# Cardiomyocyte Rhot1/2 deletion versus control in 1-day-old mouse left ventricle

Rhot1 and Rhot2 (Miro1/2) were deleted in cardiomyocytes from embryonic stages. Left ventricles of newborn knockouts were compared with controls, with three hearts pooled per sample. These outer mitochondrial membrane GTPases tie mitochondria to kinesin and dynein through TRAK adaptors, so their loss impairs mitochondrial movement and positioning.

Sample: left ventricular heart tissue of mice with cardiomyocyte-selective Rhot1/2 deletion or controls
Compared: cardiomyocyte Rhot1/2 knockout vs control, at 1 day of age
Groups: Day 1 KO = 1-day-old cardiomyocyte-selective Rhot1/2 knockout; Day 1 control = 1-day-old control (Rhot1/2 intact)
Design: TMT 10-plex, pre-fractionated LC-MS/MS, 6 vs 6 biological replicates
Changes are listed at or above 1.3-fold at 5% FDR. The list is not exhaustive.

Of 2856 proteins tested, 15 were higher and 6 lower in “Day 1 KO” than in “Day 1 control”.

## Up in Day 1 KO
Phgdh (D-3-phosphoglycerate dehydrogenase) [Q61753]	2.5×, 6/6 agree, q=5e-06
Slc7a5 (Large neutral amino acids transporter small subunit 1) [Q9Z127]	2.4×, 4/4 agree, q=0.0005
Asns (Asparagine synthetase [glutamine-hydrolyzing]) [Q61024]	2.2×, 6/6 agree, q=0.002
Slc3a2 (Amino acid transporter heavy chain SLC3A2) [P10852]	2×, 6/6 agree, q=4e-06
Nos3 (Nitric oxide synthase 3) [P70313]	1.8×, 4/4 agree, q=0.009
Aldh18a1 (Delta-1-pyrroline-5-carboxylate synthase) [Q9Z110]	1.6×, 6/6 agree, q=2e-05
Pck2 (Phosphoenolpyruvate carboxykinase [GTP], mitochondrial) [Q8BH04]	1.5×, 6/6 agree, q=0.0003
Aldh1l2 (Mitochondrial 10-formyltetrahydrofolate dehydrogenase) [Q8K009]	1.5×, 6/6 agree, q=2e-06
Lars1 (Leucine--tRNA ligase, cytoplasmic) [Q8BMJ2]	1.4×, 6/6 agree, q=1e-05
Sars1 (Serine--tRNA ligase, cytoplasmic) [P26638]	1.4×, 6/6 agree, q=5e-06
Gars1 (Glycine--tRNA ligase) [Q9CZD3]	1.4×, 6/6 agree, q=2e-06
Niban1 (Protein Niban 1) [Q3UW53]	1.3×, 6/6 agree, q=0.0006
Aars1 (Alanine--tRNA ligase, cytoplasmic) [Q8BGQ7]	1.3×, 6/6 agree, q=2e-05
Ankrd1 (Ankyrin repeat domain-containing protein 1) [Q9CR42]	1.3×, 6/6 agree, q=0.05
Yars1 (Tyrosine--tRNA ligase, cytoplasmic) [Q91WQ3]	1.3×, 6/6 agree, q=6e-06

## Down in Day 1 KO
Rhot2 (Mitochondrial Rho GTPase 2) [Q8JZN7]	1.4×, 6/6 agree, q=0.002
Mtfr1l (Mitochondrial fission regulator 1-like) [Q9CWE0]	1.4×, 6/6 agree, q=8e-06
Mrpl14 (Large ribosomal subunit protein uL14m) [Q9D1I6]	1.4×, 6/6 agree, q=0.001
Mrpl43 (Large ribosomal subunit protein mL43) [Q99N89]	1.3×, 6/6 agree, q=2e-05
Mtus1 (Microtubule-associated tumor suppressor 1 homolog) [Q5HZI1]	1.3×, 6/6 agree, q=0.002
Ndufs3 (NADH dehydrogenase [ubiquinone] iron-sulfur protein 3, mitochondrial) [Q9DCT2]	1.3×, 6/6 agree, q=0.0002

The increased proteins are typical ATF4 targets of the integrated stress response: serine synthesis (Phgdh), asparagine synthetase, amino acid transporters Slc7a5/Slc3a2, Aldh18a1, Pck2 and several cytoplasmic tRNA synthetases. This response is commonly triggered by mitochondrial dysfunction. Rhot2 falls only moderately, likely because non-cardiomyocyte cells in the tissue keep it.